== Multidrug resistance protein MdtC (mdtC), Escherichia coli ==

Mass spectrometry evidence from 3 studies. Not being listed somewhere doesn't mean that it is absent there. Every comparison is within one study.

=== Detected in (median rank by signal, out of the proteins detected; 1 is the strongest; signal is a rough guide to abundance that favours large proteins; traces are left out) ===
biofilm (Proteus mirabilis with Escherichia coli) — no. 1900 of 5300 (1 study)

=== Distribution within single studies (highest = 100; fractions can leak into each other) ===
fractions of cultured cells: membrane vesicles, gradient fraction 3 100, membrane vesicles, gradient fraction 4 99, membrane vesicles, gradient fraction 5 87, membrane vesicles, gradient fraction 6 75, down to membrane vesicles 52

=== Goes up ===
fur deletion vs wild type, anaerobic growth, in uropathogenic Escherichia coli CFT073 cells grown in MOPS glucose minimal medium: 5.8-fold (n=3)
fur ryhB double deletion vs wild type, anaerobic growth, in uropathogenic Escherichia coli CFT073 cells grown in MOPS glucose minimal medium: 10-fold (n=3)